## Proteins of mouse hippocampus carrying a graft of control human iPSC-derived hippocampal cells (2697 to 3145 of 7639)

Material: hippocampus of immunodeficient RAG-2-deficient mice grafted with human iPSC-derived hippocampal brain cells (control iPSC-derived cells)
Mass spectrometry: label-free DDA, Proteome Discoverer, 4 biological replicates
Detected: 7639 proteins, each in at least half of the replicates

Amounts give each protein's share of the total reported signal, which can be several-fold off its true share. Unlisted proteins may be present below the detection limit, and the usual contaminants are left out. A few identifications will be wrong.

| gene | matched species | share (ppm) |
| --- | --- | --- |
| MRPS11 | Homo sapiens | 24 |
| Fkbp8 | Mus musculus | 24 |
| Lancl1 | Mus musculus | 24 |
| MAGI2 | Homo sapiens | 24 |
| Ppa1 | Mus musculus | 24 |
| SPON1 | Homo sapiens | 24 |
| GRSF1 | Homo sapiens | 24 |
| GPC4 | Homo sapiens | 24 |
| LRRC4B | Homo sapiens | 24 |
| Cd151 | Mus musculus | 24 |
| SLC7A14 | Homo sapiens | 24 |
| TOMM20 | Homo sapiens | 24 |
| SCAMP1 | Homo sapiens | 24 |
| NUCB2 | Homo sapiens | 24 |
| PALLD | Homo sapiens | 24 |
| ASPSCR1 | Homo sapiens | 24 |
| Mif | Mus musculus | 24 |
| Aldh1b1 | Mus musculus | 24 |
| CNTNAP5 | Homo sapiens | 24 |
| Tpt1 | Mus musculus | 24 |
| Ces1c | Mus musculus | 24 |
| NDEL1 | Homo sapiens | 24 |
| CPSF6 | Homo sapiens | 24 |
| MYDGF | Homo sapiens | 24 |
| GNAQ | Homo sapiens | 24 |
| GFUS | Homo sapiens | 24 |
| Dnajb6 | Mus musculus | 24 |
| KSR1 | Homo sapiens | 24 |
| Tagln | Mus musculus | 24 |
| Sez6l2 | Mus musculus | 24 |
| PSMB6 | Homo sapiens | 24 |
| Ndufb5 | Mus musculus | 24 |
| PLCL1 | Homo sapiens | 24 |
| Gatd1 | Mus musculus | 24 |
| HDAC6 | Homo sapiens | 24 |
| TMEM163 | Homo sapiens | 24 |
| Cds2 | Mus musculus | 24 |
| SAR1B | Homo sapiens | 23 |
| EIF6 | Homo sapiens | 23 |
| Epdr1 | Mus musculus | 23 |
| C2CD4C | Homo sapiens | 23 |
| AP1B1 | Homo sapiens | 23 |
| G3BP2 | Homo sapiens | 23 |
| VPS18 | Homo sapiens | 23 |
| Actn4 | Mus musculus | 23 |
| ULK3 | Homo sapiens | 23 |
| Usp5 | Mus musculus | 23 |
| CTNNA1 | Homo sapiens | 23 |
| NDUFB11 | Homo sapiens | 23 |
| RBBP7 | Homo sapiens | 23 |
| SIRT2 | Homo sapiens | 23 |
| EML1 | Homo sapiens | 23 |
| GPRASP1 | Homo sapiens | 23 |
| Gad1 | Mus musculus | 23 |
| COA6 | Homo sapiens | 23 |
| Pgp | Mus musculus | 23 |
| GM2A | Homo sapiens | 23 |
| Hsp90b1 | Mus musculus | 23 |
| Atic | Mus musculus | 23 |
| FBXO2 | Homo sapiens | 23 |
| AGAP2 | Homo sapiens | 23 |
| USP47 | Homo sapiens | 23 |
| ARL6IP1 | Homo sapiens | 23 |
| SYT5 | Homo sapiens | 23 |
| SERPINB9 | Homo sapiens | 23 |
| TOR1AIP1 | Homo sapiens | 23 |
| LARS2 | Homo sapiens | 23 |
| PCDHAC2 | Homo sapiens | 23 |
| CBSL | Homo sapiens | 23 |
| DAZAP1 | Homo sapiens | 23 |
| THUMPD1 | Homo sapiens | 23 |
| Ago1 | Mus musculus | 23 |
| DNAJC8 | Homo sapiens | 23 |
| KGD4 | Homo sapiens | 23 |
| Anxa3 | Mus musculus | 23 |
| FKBP8 | Homo sapiens | 23 |
| MRPL37 | Homo sapiens | 23 |
| Pc | Mus musculus | 23 |
| SDR39U1 | Homo sapiens | 23 |
| EVI5L | Homo sapiens | 23 |
| USP24 | Homo sapiens | 23 |
| NT5DC1 | Homo sapiens | 23 |
| Ndufb3 | Mus musculus | 23 |
| PRKAA1 | Homo sapiens | 23 |
| SEZ6 | Homo sapiens | 23 |
| KIFBP | Homo sapiens | 23 |
| BPGM | Homo sapiens | 23 |
| SLC32A1 | Homo sapiens | 23 |
| UQCRH | Homo sapiens | 23 |
| Dbn1 | Mus musculus | 23 |
| PRPSAP1 | Homo sapiens | 23 |
| Lrpprc | Mus musculus | 23 |
| LYPLAL1 | Homo sapiens | 23 |
| Mt3 | Mus musculus | 23 |
| Pdp1 | Mus musculus | 23 |
| Ttyh1 | Mus musculus | 23 |
| PCP4L1 | Homo sapiens | 23 |
| RAB8B | Homo sapiens | 22 |
| Idh2 | Mus musculus | 22 |
| MIA3 | Homo sapiens | 22 |
| RAB24 | Homo sapiens | 22 |
| Flna | Mus musculus | 22 |
| MEAK7 | Homo sapiens | 22 |
| Snap47 | Mus musculus | 22 |
| Shank3 | Mus musculus | 22 |
| NT5C2 | Homo sapiens | 22 |
| SMAD4 | Homo sapiens | 22 |
| COASY | Homo sapiens | 22 |
| ERI3 | Homo sapiens | 22 |
| PURG | Homo sapiens | 22 |
| Slc4a4 | Mus musculus | 22 |
| Csnk1a1 | Mus musculus | 22 |
| LRRC8A | Homo sapiens | 22 |
| TRNT1 | Homo sapiens | 22 |
| DARS2 | Homo sapiens | 22 |
| MOXD1 | Homo sapiens | 22 |
| ESYT1 | Homo sapiens | 22 |
| FRRS1L | Homo sapiens | 22 |
| AARS2 | Homo sapiens | 22 |
| MAP1LC3B | Homo sapiens | 22 |
| ATCAY | Homo sapiens | 22 |
| GMDS | Homo sapiens | 22 |
| DNAJC19 | Homo sapiens | 22 |
| Traf3 | Mus musculus | 22 |
| SORL1 | Homo sapiens | 22 |
| Hcn1 | Mus musculus | 22 |
| RIC8A | Homo sapiens | 22 |
| Eef1d | Mus musculus | 22 |
| WFS1 | Homo sapiens | 22 |
| DUT | Homo sapiens | 22 |
| Arf1 | Mus musculus | 22 |
| Apoo | Mus musculus | 22 |
| OGN | Homo sapiens | 22 |
| EIF2B4 | Homo sapiens | 22 |
| KIF5A | Homo sapiens | 22 |
| RABL6 | Homo sapiens | 22 |
| Ndufs5 | Mus musculus | 22 |
| SLC27A4 | Homo sapiens | 22 |
| ARVCF | Homo sapiens | 22 |
| DIAPH1 | Homo sapiens | 22 |
| Slc38a3 | Mus musculus | 22 |
| Ndufb11 | Mus musculus | 22 |
| RANBP3 | Homo sapiens | 22 |
| Wdr82 | Mus musculus | 22 |
| METAP2 | Homo sapiens | 22 |
| TMEM11 | Homo sapiens | 22 |
| NOLC1 | Homo sapiens | 22 |
| Napa | Mus musculus | 22 |
| Lap3 | Mus musculus | 22 |
| Ndufb6 | Mus musculus | 22 |
| PAM | Homo sapiens | 22 |
| REM2 | Homo sapiens | 21 |
| Myadm | Mus musculus | 21 |
| PLXNB1 | Homo sapiens | 21 |
| MRPL44 | Homo sapiens | 21 |
| NLN | Homo sapiens | 21 |
| Acan | Mus musculus | 21 |
| PFKFB2 | Homo sapiens | 21 |
| Vcan | Mus musculus | 21 |
| Rpl29 | Mus musculus | 21 |
| UBA5 | Homo sapiens | 21 |
| Fau | Mus musculus | 21 |
| Tcerg1 | Mus musculus | 21 |
| ARFGEF3 | Homo sapiens | 21 |
| CD38 | Homo sapiens | 21 |
| SLC25A27 | Homo sapiens | 21 |
| SURF4 | Homo sapiens | 21 |
| Chl1 | Mus musculus | 21 |
| Gak | Mus musculus | 21 |
| Ilk | Mus musculus | 21 |
| RP2 | Homo sapiens | 21 |
| ARFGAP2 | Homo sapiens | 21 |
| Acat2 | Mus musculus | 21 |
| LAMTOR1 | Homo sapiens | 21 |
| ACYP1 | Homo sapiens | 21 |
| ADPRS | Homo sapiens | 21 |
| Tomm70 | Mus musculus | 21 |
| TGFBI | Homo sapiens | 21 |
| GPD1 | Homo sapiens | 21 |
| Scn2b | Mus musculus | 21 |
| LZTFL1 | Homo sapiens | 21 |
| RANBP10 | Homo sapiens | 21 |
| CLIC1 | Homo sapiens | 21 |
| NID1 | Homo sapiens | 21 |
| ATRN | Homo sapiens | 21 |
| Cstb | Mus musculus | 21 |
| TTYH1 | Homo sapiens | 21 |
| Pde2a | Mus musculus | 21 |
| Smu1 | Mus musculus | 21 |
| ASAP2 | Homo sapiens | 21 |
| MSI2 | Homo sapiens | 21 |
| Pdxp | Mus musculus | 21 |
| MTX1 | Homo sapiens | 21 |
| ZRANB2 | Homo sapiens | 21 |
| Rbbp9 | Mus musculus | 21 |
| Kcnma1 | Mus musculus | 21 |
| CERS1 | Homo sapiens | 21 |
| Ociad2 | Mus musculus | 21 |
| Slc12a2 | Mus musculus | 21 |
| Ppp2r5a | Mus musculus | 21 |
| PCDH8 | Homo sapiens | 21 |
| RAB11FIP5 | Homo sapiens | 21 |
| Marchf5 | Mus musculus | 21 |
| Rbx1 | Mus musculus | 20 |
| CHTOP | Homo sapiens | 20 |
| Capn5 | Mus musculus | 20 |
| SEL1L | Homo sapiens | 20 |
| FXR2 | Homo sapiens | 20 |
| STT3B | Homo sapiens | 20 |
| IVD | Homo sapiens | 20 |
| Dlgap1 | Mus musculus | 20 |
| Necap1 | Mus musculus | 20 |
| FMN2 | Homo sapiens | 20 |
| NOP58 | Homo sapiens | 20 |
| Snu13 | Mus musculus | 20 |
| Add3 | Mus musculus | 20 |
| Rpl14 | Mus musculus | 20 |
| Prkag1 | Mus musculus | 20 |
| WNK1 | Homo sapiens | 20 |
| CASTOR2 | Homo sapiens | 20 |
| NT5DC2 | Homo sapiens | 20 |
| Grm2 | Mus musculus | 20 |
| ESYT2 | Homo sapiens | 20 |
| ITFG1 | Homo sapiens | 20 |
| MLC1 | Homo sapiens | 20 |
| BCAT2 | Homo sapiens | 20 |
| GATD1 | Homo sapiens | 20 |
| WDFY3 | Homo sapiens | 20 |
| Them6 | Mus musculus | 20 |
| ADRM1 | Homo sapiens | 20 |
| Uchl3 | Mus musculus | 20 |
| Pitpna | Mus musculus | 20 |
| Lancl2 | Mus musculus | 20 |
| ZNF326 | Homo sapiens | 20 |
| CSNK1G3 | Homo sapiens | 20 |
| PPP6R2 | Homo sapiens | 20 |
| Tma7 | Mus musculus | 20 |
| Mob1b | Mus musculus | 20 |
| SRGAP1 | Homo sapiens | 20 |
| CSK | Homo sapiens | 20 |
| RANBP6 | Homo sapiens | 20 |
| FBLL1 | Homo sapiens | 20 |
| GAA | Homo sapiens | 20 |
| Gabarapl1 | Mus musculus | 20 |
| NSMF | Homo sapiens | 20 |
| PTMA | Homo sapiens | 20 |
| RAB4A | Homo sapiens | 20 |
| Akr1b1 | Mus musculus | 20 |
| Fdps | Mus musculus | 20 |
| Slc16a1 | Mus musculus | 20 |
| CBX5 | Homo sapiens | 20 |
| PREB | Homo sapiens | 20 |
| Septin6 | Mus musculus | 20 |
| TM9SF3 | Homo sapiens | 20 |
| UFD1 | Homo sapiens | 20 |
| PDE4D | Homo sapiens | 20 |
| EIF1 | Homo sapiens | 20 |
| RALBP1 | Homo sapiens | 20 |
| UBE2Z | Homo sapiens | 20 |
| SKIC8 | Homo sapiens | 20 |
| PDE6D | Homo sapiens | 20 |
| PPP1R2 | Homo sapiens | 20 |
| HIBADH | Homo sapiens | 20 |
| SNTA1 | Homo sapiens | 20 |
| PTPN1 | Homo sapiens | 20 |
| KHDRBS3 | Homo sapiens | 19 |
| NECAB2 | Homo sapiens | 19 |
| STAT3 | Homo sapiens | 19 |
| TOLLIP | Homo sapiens | 19 |
| Rbm8a | Mus musculus | 19 |
| Palm | Mus musculus | 19 |
| CPT2 | Homo sapiens | 19 |
| ASMTL | Homo sapiens | 19 |
| PRRT2 | Homo sapiens | 19 |
| NQO2 | Homo sapiens | 19 |
| GNAI3 | Homo sapiens | 19 |
| S100A13 | Homo sapiens | 19 |
| MAST1 | Homo sapiens | 19 |
| UBXN1 | Homo sapiens | 19 |
| Col1a1 | Mus musculus | 19 |
| Psd3 | Mus musculus | 19 |
| GPRIN3 | Homo sapiens | 19 |
| PRXL2B | Homo sapiens | 19 |
| Dars1 | Mus musculus | 19 |
| MARK3 | Homo sapiens | 19 |
| ZMPSTE24 | Homo sapiens | 19 |
| NMD3 | Homo sapiens | 19 |
| TTC9 | Homo sapiens | 19 |
| Nckipsd | Mus musculus | 19 |
| CPNE5 | Homo sapiens | 19 |
| Dlgap3 | Mus musculus | 19 |
| SAMHD1 | Homo sapiens | 19 |
| Trappc6b | Mus musculus | 19 |
| GLIPR2 | Homo sapiens | 19 |
| PABPC4 | Homo sapiens | 19 |
| ACTR1B | Homo sapiens | 19 |
| RDH13 | Homo sapiens | 19 |
| A2M | Homo sapiens | 19 |
| ARL15 | Homo sapiens | 19 |
| CHMP1A | Homo sapiens | 19 |
| AGPAT1 | Homo sapiens | 19 |
| ACAD8 | Homo sapiens | 19 |
| STX16 | Homo sapiens | 19 |
| BRINP1 | Homo sapiens | 19 |
| ECI2 | Homo sapiens | 19 |
| MTSS2 | Homo sapiens | 19 |
| P4hb | Mus musculus | 19 |
| PANX1 | Homo sapiens | 19 |
| HLA-B | Homo sapiens | 19 |
| Mtarc2 | Mus musculus | 19 |
| SRP9 | Homo sapiens | 19 |
| BDH2 | Homo sapiens | 19 |
| Ak4 | Mus musculus | 19 |
| XPOT | Homo sapiens | 19 |
| COL12A1 | Homo sapiens | 19 |
| Chp1 | Mus musculus | 19 |
| F3 | Homo sapiens | 19 |
| STMN3 | Homo sapiens | 19 |
| TBRG4 | Homo sapiens | 19 |
| AVL9 | Homo sapiens | 19 |
| Hnrnpk | Mus musculus | 19 |
| Pi4ka | Mus musculus | 19 |
| STUB1 | Homo sapiens | 19 |
| Lgals1 | Mus musculus | 19 |
| NSDHL | Homo sapiens | 19 |
| TUBAL3 | Homo sapiens | 19 |
| SUPT16H | Homo sapiens | 19 |
| CHD4 | Homo sapiens | 19 |
| SRSF9 | Homo sapiens | 19 |
| Pip4k2a | Mus musculus | 19 |
| SYT2 | Homo sapiens | 19 |
| H2ac20 | Mus musculus | 18 |
| TRAPPC11 | Homo sapiens | 18 |
| USE1 | Homo sapiens | 18 |
| Srcin1 | Mus musculus | 18 |
| SRR | Homo sapiens | 18 |
| Akap5 | Mus musculus | 18 |
| ABRAXAS2 | Homo sapiens | 18 |
| SELENOW | Homo sapiens | 18 |
| SPRYD4 | Homo sapiens | 18 |
| Slc44a1 | Mus musculus | 18 |
| IGSF3 | Homo sapiens | 18 |
| Rap1a | Mus musculus | 18 |
| Fbl | Mus musculus | 18 |
| Faah | Mus musculus | 18 |
| NLGN2 | Homo sapiens | 18 |
| APRT | Homo sapiens | 18 |
| Baiap2 | Mus musculus | 18 |
| CHM | Homo sapiens | 18 |
| SLC30A9 | Homo sapiens | 18 |
| Ubxn6 | Mus musculus | 18 |
| DUSP23 | Homo sapiens | 18 |
| TOMM40L | Homo sapiens | 18 |
| CLPP | Homo sapiens | 18 |
| GGA1 | Homo sapiens | 18 |
| DHCR7 | Homo sapiens | 18 |
| SF3A3 | Homo sapiens | 18 |
| GYG1 | Homo sapiens | 18 |
| NDUFV3 | Homo sapiens | 18 |
| SHC3 | Homo sapiens | 18 |
| SMIM13 | Homo sapiens | 18 |
| OSTF1 | Homo sapiens | 18 |
| DDX42 | Homo sapiens | 18 |
| DNAJB5 | Homo sapiens | 18 |
| PPP2R5B | Homo sapiens | 18 |
| PREX1 | Homo sapiens | 18 |
| SUCLG2 | Homo sapiens | 18 |
| ATP6AP2 | Homo sapiens | 18 |
| Mlf2 | Mus musculus | 18 |
| COA7 | Homo sapiens | 18 |
| Uso1 | Mus musculus | 18 |
| SPHKAP | Homo sapiens | 18 |
| DDX6 | Homo sapiens | 18 |
| TMCO1 | Homo sapiens | 18 |
| NUDT2 | Homo sapiens | 18 |
| NUDT5 | Homo sapiens | 18 |
| Lcp1 | Mus musculus | 18 |
| ATP5MJ | Homo sapiens | 18 |
| BCL2L2 | Homo sapiens | 18 |
| NCLN | Homo sapiens | 18 |
| Hint2 | Mus musculus | 18 |
| Dyrk1a | Mus musculus | 18 |
| Nars1 | Mus musculus | 18 |
| MPZL1 | Homo sapiens | 18 |
| Rock2 | Mus musculus | 18 |
| Mtatp8 | Mus musculus | 18 |
| SMARCA4 | Homo sapiens | 18 |
| Gldc | Mus musculus | 18 |
| UCHL5 | Homo sapiens | 18 |
| Cox7b | Mus musculus | 18 |
| Vps13c | Mus musculus | 18 |
| DCUN1D1 | Homo sapiens | 18 |
| TMEM205 | Homo sapiens | 18 |
| PSD | Homo sapiens | 18 |
| TTC1 | Homo sapiens | 18 |
| Hck | Mus musculus | 18 |
| ACSF3 | Homo sapiens | 18 |
| OSGEP | Homo sapiens | 18 |
| RGMA | Homo sapiens | 18 |
| CARMIL2 | Homo sapiens | 18 |
| SLIT1 | Homo sapiens | 18 |
| ARFIP2 | Homo sapiens | 18 |
| SULT4A1 | Homo sapiens | 18 |
| CALCOCO1 | Homo sapiens | 18 |
| PDE12 | Homo sapiens | 17 |
| PRPF6 | Homo sapiens | 17 |
| PCDHGC3 | Homo sapiens | 17 |
| MAGED4 | Homo sapiens | 17 |
| PPP3CA | Homo sapiens | 17 |
| Fgb | Mus musculus | 17 |
| STAT1 | Homo sapiens | 17 |
| Plg | Mus musculus | 17 |
| PPOX | Homo sapiens | 17 |
| TPP1 | Homo sapiens | 17 |
| Nmt2 | Mus musculus | 17 |
| C11orf54 | Homo sapiens | 17 |
| Hspa1a | Mus musculus | 17 |
| Adk | Mus musculus | 17 |
| PPP2R2D | Homo sapiens | 17 |
| Nnt | Mus musculus | 17 |
| Ap3d1 | Mus musculus | 17 |
| OLA1 | Homo sapiens | 17 |
| NUDCD2 | Homo sapiens | 17 |
| ABCF1 | Homo sapiens | 17 |
| NUP93 | Homo sapiens | 17 |
| Dnm1l | Mus musculus | 17 |
| Bcl2l13 | Mus musculus | 17 |
| Srsf5 | Mus musculus | 17 |
| TUBG1 | Homo sapiens | 17 |
| LZTS1 | Homo sapiens | 17 |
| Lmna | Mus musculus | 17 |
| Hsd17b12 | Mus musculus | 17 |
| MPC1 | Homo sapiens | 17 |
| ISOC1 | Homo sapiens | 17 |
| SH3BGRL2 | Homo sapiens | 17 |
| ATP2C1 | Homo sapiens | 17 |
| DNAJB4 | Homo sapiens | 17 |
| PPT1 | Homo sapiens | 17 |
| PPP3CB | Homo sapiens | 17 |
| UQCR10 | Homo sapiens | 17 |
| NRP2 | Homo sapiens | 17 |
| Gabra1 | Mus musculus | 17 |
| LAMTOR3 | Homo sapiens | 17 |
| ZYG11B | Homo sapiens | 17 |
| Tcp1 | Mus musculus | 17 |
| Por | Mus musculus | 17 |
| Vwa5a | Mus musculus | 17 |
| MTA2 | Homo sapiens | 17 |
| YLPM1 | Homo sapiens | 17 |